**BT_3472 – Putative hydrogenase in Bacteroides thetaiotaomicron**

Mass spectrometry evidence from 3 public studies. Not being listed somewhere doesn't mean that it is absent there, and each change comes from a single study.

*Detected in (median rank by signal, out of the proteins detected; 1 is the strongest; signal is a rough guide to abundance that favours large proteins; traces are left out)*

* cultured cells	rank 880 of 2000 (2 studies, 620 to 1100)

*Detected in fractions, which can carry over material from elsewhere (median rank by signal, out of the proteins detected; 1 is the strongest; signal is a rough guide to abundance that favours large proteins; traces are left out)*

* cultured cells, membranes	rank 720 of 3200 (1 study)

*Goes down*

* BT1221 (G6PDH) deletion vs wild type — whole cells of Bacteroides thetaiotaomicron VPI-5482 — 2x (n=6)